**Cirrhosis, autosomal recessive 1A (Human) (Utp4) in Rattus norvegicus [Q5I0C9]**

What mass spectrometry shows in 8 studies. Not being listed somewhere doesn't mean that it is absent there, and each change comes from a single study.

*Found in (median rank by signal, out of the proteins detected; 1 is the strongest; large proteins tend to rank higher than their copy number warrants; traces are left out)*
- heart primordium [no. 2300 of 7200 (1 study)]
- ovary [no. 1600 of 2400 (1 study)]
- RCS cells [no. 2100 of 3400 (1 study)]
- primitive heart tube [no. 3200 of 7100 (1 study)]
- NR8383 cells [no. 3800 of 6000 (1 study)]
- bone marrow mesenchymal stromal cells [no. 4500 of 7300 (1 study)]

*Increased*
- colonic epithelial cells isolated from male Wistar Munich rats | bile acid diet (1% w/w, 10 days) vs control diet | 1.3x (n=5)
- neonatal rat ventricular myocytes in culture | Tbx18 transduction vs GFP transduction | 1.3x (n=5)

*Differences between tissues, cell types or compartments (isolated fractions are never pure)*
- Rattus norvegicus INS-1E cells | nucleus vs total lysate | 5.7x higher (n=3)